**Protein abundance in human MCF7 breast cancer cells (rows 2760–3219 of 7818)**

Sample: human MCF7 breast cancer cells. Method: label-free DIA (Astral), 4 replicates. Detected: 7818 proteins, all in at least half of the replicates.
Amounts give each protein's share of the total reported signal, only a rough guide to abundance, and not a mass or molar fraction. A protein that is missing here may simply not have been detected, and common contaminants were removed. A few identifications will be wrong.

2760. TCEAL4; 38 ppm
2761. SLC38A1; 38 ppm
2762. ACO1; 38 ppm
2763. ABHD12; 38 ppm
2764. GFM2; 38 ppm
2765. FARSA; 38 ppm
2766. GTF2E1; 38 ppm
2767. EXOC5; 38 ppm
2768. SLC25A12; 38 ppm
2769. ARIH1; 38 ppm
2770. NOP14; 38 ppm
2771. CUX1; 38 ppm
2772. ARMC6; 38 ppm
2773. TP53BP1; 38 ppm
2774. EMC10; 38 ppm
2775. FABP5; 38 ppm
2776. ACTR1B; 38 ppm
2777. MRPL4; 37 ppm
2778. PPP1R3D; 37 ppm
2779. ZMYND8; 37 ppm
2780. HOOK2; 37 ppm
2781. NUBP1; 37 ppm
2782. CLPP; 37 ppm
2783. FDFT1; 37 ppm
2784. RASA1; 37 ppm
2785. STRN4; 37 ppm
2786. PDCD4; 37 ppm
2787. RCOR3; 37 ppm
2788. FAM177A1; 37 ppm
2789. FUT8; 37 ppm
2790. NIPSNAP2; 37 ppm
2791. GABPA; 37 ppm
2792. TARS2; 37 ppm
2793. PHKG2; 37 ppm
2794. SPAG7; 37 ppm
2795. DNAJB6; 37 ppm
2796. HS1BP3; 37 ppm
2797. IPO11; 37 ppm
2798. SMAD2; 37 ppm
2799. NCALD/HPCAL1/HPCA; 37 ppm
2800. NOS1AP; 37 ppm
2801. DHX37; 37 ppm
2802. WDR26; 37 ppm
2803. TP53RK; 37 ppm
2804. YIPF3; 37 ppm
2805. CFAP20; 37 ppm
2806. MRPL58; 37 ppm
2807. RBBP5; 37 ppm
2808. SYVN1; 37 ppm
2809. RRAGC/RRAGD; 37 ppm
2810. ACADM; 37 ppm
2811. PTPRF; 37 ppm
2812. RRAS; 37 ppm
2813. PIN4; 37 ppm
2814. SREK1; 37 ppm
2815. SRXN1; 37 ppm
2816. METTL2A/METTL2B; 37 ppm
2817. UBXN7; 37 ppm
2818. ABR; 37 ppm
2819. SLC4A1AP; 37 ppm
2820. HIP1; 37 ppm
2821. LMCD1; 37 ppm
2822. SACM1L; 36 ppm
2823. TIMM29; 36 ppm
2824. ERGIC3; 36 ppm
2825. THOC1; 36 ppm
2826. SMPD4; 36 ppm
2827. ISOC2; 36 ppm
2828. HPCAL1; 36 ppm
2829. ARID1A; 36 ppm
2830. BAIAP2L1; 36 ppm
2831. EPB41L1; 36 ppm
2832. MRE11; 36 ppm
2833. MRPL48; 36 ppm
2834. NSUN4; 36 ppm
2835. TBC1D10B; 36 ppm
2836. HS2ST1; 36 ppm
2837. PARVA; 36 ppm
2838. PELO; 36 ppm
2839. PCLAF; 36 ppm
2840. ARFGEF1; 36 ppm
2841. MDP1; 36 ppm
2842. EIF4E2; 36 ppm
2843. MRPL30; 36 ppm
2844. BET1; 36 ppm
2845. WDHD1; 36 ppm
2846. ARHGAP12; 36 ppm
2847. ZNF638; 36 ppm
2848. DCTN4; 36 ppm
2849. SNF8; 36 ppm
2850. STK39; 36 ppm
2851. ERLIN1; 36 ppm
2852. TIMM13; 36 ppm
2853. EXOC2; 36 ppm
2854. CFL2; 36 ppm
2855. TACC2; 36 ppm
2856. GTF2E2; 36 ppm
2857. FUCA1; 36 ppm
2858. OCLN; 36 ppm
2859. ATG7; 36 ppm
2860. NUFIP2; 36 ppm
2861. ATXN10; 36 ppm
2862. TTC39A; 36 ppm
2863. CMTR1; 36 ppm
2864. SCIN; 36 ppm
2865. ASCC3; 36 ppm
2866. MIPEP; 36 ppm
2867. CAMK2G; 35 ppm
2868. ACY1; 35 ppm
2869. ECE1; 35 ppm
2870. QRICH1; 35 ppm
2871. COMMD2; 35 ppm
2872. SETD3; 35 ppm
2873. PET100; 35 ppm, seen in 3 of 4
2874. ITGA3; 35 ppm
2875. ALG1; 35 ppm
2876. ARHGAP35; 35 ppm
2877. SARS2; 35 ppm
2878. TFAP2D; 35 ppm, seen in 3 of 4
2879. MRPL10; 35 ppm
2880. CUL4A; 35 ppm
2881. PEA15; 35 ppm
2882. ATP6V1H; 35 ppm
2883. MAZ; 35 ppm
2884. ARL6IP4; 35 ppm
2885. MPP7; 35 ppm
2886. RIF1; 35 ppm
2887. SCPEP1; 35 ppm
2888. WDR46; 35 ppm
2889. WDR45B; 35 ppm
2890. PPP4R2; 35 ppm
2891. LNPEP; 35 ppm
2892. IGF2R; 35 ppm
2893. BPNT2; 35 ppm
2894. MTOR; 35 ppm
2895. VWA8; 35 ppm
2896. AASDHPPT; 35 ppm
2897. HMG20A; 35 ppm
2898. UTP4; 35 ppm
2899. MTA1; 35 ppm
2900. STIM1; 35 ppm
2901. ECHDC1; 35 ppm
2902. ZPR1; 35 ppm
2903. DPAGT1; 35 ppm
2904. DDX50; 35 ppm
2905. JUND; 35 ppm
2906. PCID2; 35 ppm
2907. GIT1; 35 ppm
2908. ZNF622; 35 ppm
2909. TMEM230; 35 ppm
2910. CKS2; 35 ppm
2911. RPRD2; 35 ppm
2912. EPN1; 35 ppm
2913. PPP2R5C; 35 ppm
2914. IQGAP2; 35 ppm, seen in 3 of 4
2915. MBOAT1; 34 ppm
2916. GAK; 34 ppm
2917. GOLPH3L; 34 ppm
2918. TRIP4; 34 ppm
2919. IMP3; 34 ppm
2920. CUL5; 34 ppm
2921. TRMT61A; 34 ppm
2922. SEC24B; 34 ppm
2923. PFDN6; 34 ppm
2924. MAPK14; 34 ppm
2925. ZFPL1; 34 ppm
2926. RNF213; 34 ppm
2927. PIEZO1; 34 ppm
2928. LRRFIP2; 34 ppm
2929. ATP6V1F; 34 ppm
2930. CHAMP1; 34 ppm
2931. MPI; 34 ppm
2932. METTL13; 34 ppm
2933. NLE1; 34 ppm
2934. ACSF2; 34 ppm
2935. SNX27; 34 ppm
2936. TRIM24; 34 ppm
2937. PHAX; 34 ppm
2938. LCLAT1; 34 ppm
2939. DAP; 34 ppm
2940. STX5; 34 ppm
2941. ASAH1; 34 ppm
2942. ATPAF2; 34 ppm
2943. ATAD2; 34 ppm
2944. GGPS1; 34 ppm
2945. CEBPB; 34 ppm
2946. UBE2T; 34 ppm
2947. SRPK2; 34 ppm
2948. CYBA; 34 ppm
2949. NOL10; 34 ppm
2950. TDRKH; 34 ppm
2951. GATD1; 34 ppm
2952. MECP2; 34 ppm
2953. SAAL1; 34 ppm
2954. CAP2; 34 ppm
2955. EIF4G3; 34 ppm
2956. PDHX; 34 ppm
2957. EIF2B3; 34 ppm
2958. CASP7; 34 ppm
2959. ZW10; 34 ppm
2960. RBM12B; 34 ppm
2961. PSAT1; 34 ppm
2962. DHX8; 33 ppm
2963. FAM120B; 33 ppm
2964. SAMHD1; 33 ppm
2965. MSI2; 33 ppm
2966. CLK3; 33 ppm
2967. ELP3; 33 ppm
2968. GOLGA3; 33 ppm
2969. GCDH; 33 ppm
2970. POP4; 33 ppm
2971. REXO2; 33 ppm
2972. TSPAN15; 33 ppm
2973. RAB3GAP2; 33 ppm
2974. MCU; 33 ppm
2975. MAPKAPK2; 33 ppm
2976. TAOK3; 33 ppm
2977. PIGK; 33 ppm
2978. MAP1LC3B2/MAP1LC3B; 33 ppm
2979. DPM3; 33 ppm
2980. ZNF787; 33 ppm
2981. TPRN; 33 ppm
2982. PRCP; 33 ppm
2983. ACSL1; 33 ppm
2984. HERC4; 33 ppm
2985. RACGAP1; 33 ppm
2986. RALB; 33 ppm
2987. TUBGCP2; 33 ppm
2988. SPATS2L; 33 ppm
2989. SEH1L; 33 ppm
2990. PWP2; 33 ppm
2991. OTULIN; 33 ppm
2992. NFS1; 33 ppm
2993. CREB1; 33 ppm
2994. AVL9; 33 ppm
2995. ERBIN; 33 ppm
2996. DYNLT1; 33 ppm
2997. EIF4A2; 33 ppm
2998. TIPIN; 33 ppm
2999. EIF1AD; 33 ppm
3000. CDK11B; 33 ppm
3001. GUK1; 33 ppm
3002. NUP160; 33 ppm
3003. UBE2H; 33 ppm
3004. SFXN2; 33 ppm
3005. GSTP1; 33 ppm
3006. INTS13; 33 ppm
3007. ORC3; 33 ppm
3008. UTP20; 33 ppm
3009. DCTN6; 33 ppm
3010. CDKN1A; 33 ppm
3011. DIDO1; 33 ppm
3012. GPAA1; 33 ppm
3013. PUS7; 32 ppm
3014. SYMPK; 32 ppm
3015. TRAPPC4; 32 ppm
3016. AKR1E2; 32 ppm, seen in 2 of 4
3017. RANBP3; 32 ppm
3018. STK10; 32 ppm
3019. NRM; 32 ppm
3020. RBM34; 32 ppm
3021. WASL; 32 ppm
3022. TBK1; 32 ppm
3023. RNASET2; 32 ppm
3024. COPS7B; 32 ppm
3025. MAX; 32 ppm
3026. PRORP; 32 ppm
3027. AGO2; 32 ppm
3028. CDK2AP1/CDK2AP2; 32 ppm
3029. TTI1; 32 ppm
3030. KIAA2013; 32 ppm
3031. SDAD1; 32 ppm
3032. MSRA; 32 ppm
3033. ATXN3; 32 ppm
3034. GOLGA7; 32 ppm
3035. ACSF3; 32 ppm
3036. YIF1A; 32 ppm
3037. NPM3; 32 ppm
3038. SUMF2; 32 ppm
3039. ADO; 32 ppm
3040. GOPC; 32 ppm
3041. APOOL; 32 ppm
3042. FAM241A; 32 ppm
3043. YY1; 32 ppm
3044. P4HA2; 32 ppm
3045. GNA11; 32 ppm
3046. C2orf49; 32 ppm
3047. RIOK1; 32 ppm
3048. GTPBP6; 32 ppm
3049. RFC4; 32 ppm
3050. RABGGTB; 32 ppm
3051. DCTN5; 32 ppm
3052. THAP12; 32 ppm
3053. ATG4B; 32 ppm
3054. ABHD10; 32 ppm
3055. DERL3/DERL2; 32 ppm
3056. UBE2S; 32 ppm
3057. MRRF; 32 ppm
3058. AK6; 32 ppm
3059. DDX51; 31 ppm
3060. UBE3A; 31 ppm
3061. MRPL20; 31 ppm
3062. QPRT; 31 ppm
3063. LIMS1/LIMS2; 31 ppm
3064. LMF2; 31 ppm
3065. CWC22; 31 ppm
3066. RPF1; 31 ppm
3067. PRXL2B; 31 ppm
3068. IKBKG; 31 ppm
3069. CHID1; 31 ppm
3070. DCDC2; 31 ppm
3071. YAP1; 31 ppm
3072. METTL2B; 31 ppm
3073. CBR3; 31 ppm
3074. CUTA; 31 ppm
3075. FKBP11; 31 ppm
3076. TMX4; 31 ppm
3077. ABI2; 31 ppm
3078. RFC1; 31 ppm
3079. EMC3; 31 ppm
3080. AP3S1; 31 ppm
3081. RCL1; 31 ppm
3082. PRRC2C; 31 ppm
3083. POLR2G; 31 ppm
3084. GEMIN2; 31 ppm
3085. SERINC1; 31 ppm
3086. NFYB; 31 ppm
3087. UTP23; 31 ppm
3088. TRIM26; 31 ppm
3089. POLR1D; 31 ppm
3090. CTCF; 31 ppm
3091. WDR55; 31 ppm
3092. TRAPPC5; 31 ppm
3093. PICALM; 31 ppm
3094. ZRANB2; 31 ppm
3095. HDHD3; 31 ppm
3096. AKR1C3; 31 ppm
3097. ATP6V1E1; 31 ppm
3098. CCDC93; 31 ppm
3099. ADAM10; 31 ppm
3100. VIPAS39; 31 ppm
3101. VIL1; 31 ppm
3102. MECR; 31 ppm
3103. WRNIP1; 31 ppm
3104. CDC40; 31 ppm
3105. GPKOW; 31 ppm
3106. SEC24A; 31 ppm
3107. NCEH1; 31 ppm
3108. WIZ; 31 ppm
3109. UBAP2; 31 ppm
3110. ANAPC7; 30 ppm
3111. RGS10; 30 ppm
3112. RHOD; 30 ppm
3113. AGGF1; 30 ppm
3114. GCC1; 30 ppm
3115. CAMK2D; 30 ppm
3116. MNAT1; 30 ppm
3117. ZFP91; 30 ppm
3118. APPL2; 30 ppm
3119. RIC8A; 30 ppm
3120. EDC3; 30 ppm
3121. ERAL1; 30 ppm
3122. RAB12; 30 ppm
3123. GUSB; 30 ppm
3124. PXMP2; 30 ppm
3125. CNNM3; 30 ppm
3126. PPIG; 30 ppm
3127. COQ5; 30 ppm
3128. SRGAP2; 30 ppm
3129. ELOVL5; 30 ppm, seen in 3 of 4
3130. CAMSAP1; 30 ppm
3131. QDPR; 30 ppm
3132. GSPT2; 30 ppm
3133. ATAD1; 30 ppm
3134. EXOC7; 30 ppm
3135. SLC25A22; 30 ppm
3136. L3HYPDH; 30 ppm
3137. HIKESHI; 30 ppm
3138. MAN1B1; 30 ppm
3139. PPHLN1; 30 ppm
3140. PTP4A1; 30 ppm
3141. TUBB2A/TUBB2B; 30 ppm
3142. TGM2; 30 ppm
3143. COMMD3; 30 ppm
3144. B3GAT3; 30 ppm
3145. TTC4; 30 ppm
3146. HLA-A; 30 ppm
3147. POLR2I; 30 ppm
3148. WASHC3; 30 ppm
3149. BMI1; 30 ppm
3150. PSME3IP1; 30 ppm
3151. RRAGB/RRAGA; 30 ppm
3152. HSP90AA4P; 30 ppm
3153. TYK2; 30 ppm
3154. TXNDC9; 30 ppm
3155. DIABLO; 30 ppm
3156. EFL1; 30 ppm
3157. OSBPL9; 30 ppm
3158. USP11; 30 ppm
3159. OSGEP; 30 ppm
3160. FNBP1; 30 ppm
3161. PRPF38A; 30 ppm
3162. PLD3; 30 ppm
3163. ALG2; 30 ppm
3164. RBX1; 30 ppm
3165. CEP170B; 30 ppm
3166. MAN2B1; 30 ppm
3167. LIG3; 30 ppm
3168. RCN1; 30 ppm
3169. RRAS2; 30 ppm
3170. MBD4; 30 ppm
3171. CLPTM1L; 30 ppm
3172. NTPCR; 30 ppm
3173. AATF; 30 ppm
3174. MRPL54; 30 ppm
3175. GOSR1; 30 ppm
3176. SLC27A2; 30 ppm
3177. NAAA; 30 ppm
3178. AAMDC; 29 ppm
3179. MAD1L1; 29 ppm
3180. STRN; 29 ppm
3181. ZBTB11; 29 ppm
3182. ABCB7; 29 ppm
3183. METTL5; 29 ppm
3184. REXO4; 29 ppm
3185. CERT1; 29 ppm
3186. STX7; 29 ppm
3187. NCSTN; 29 ppm
3188. CPOX; 29 ppm
3189. HK2; 29 ppm
3190. NCBP2AS2; 29 ppm
3191. RNF2; 29 ppm
3192. SUN1; 29 ppm
3193. PPIL4; 29 ppm
3194. ZFYVE16; 29 ppm
3195. KDM3B; 29 ppm
3196. MPC1; 29 ppm
3197. CKS1B; 29 ppm
3198. KIF21A; 29 ppm
3199. REEP3; 29 ppm
3200. ARHGAP5; 29 ppm
3201. DMAP1; 29 ppm
3202. SNRNP27; 29 ppm
3203. MT-ATP8; 29 ppm
3204. NOB1; 29 ppm
3205. NCBP3; 29 ppm
3206. MT-ND5; 29 ppm
3207. EXD2; 29 ppm
3208. MIDEAS; 29 ppm
3209. ACD; 29 ppm
3210. SASH1; 29 ppm
3211. POLDIP3; 29 ppm
3212. CCDC59; 29 ppm
3213. LSM3; 29 ppm, seen in 3 of 4
3214. GPATCH4; 29 ppm
3215. REPS1; 29 ppm
3216. TMEM41B; 29 ppm
3217. MIX23; 29 ppm
3218. STAG1; 29 ppm
3219. RSF1; 29 ppm